Title: Cht6 – Chitinase 6, isoform C, Drosophila melanogaster

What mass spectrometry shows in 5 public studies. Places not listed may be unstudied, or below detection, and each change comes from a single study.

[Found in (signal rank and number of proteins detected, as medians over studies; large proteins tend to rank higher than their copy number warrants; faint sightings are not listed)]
  larva	no. 1400 of 5100 (2 studies, 1300 to 1400)
  head	no. 1500 of 5300 (3 studies, 1400 to 4300)
  prepupa	no. 2100 of 6900 (1 study)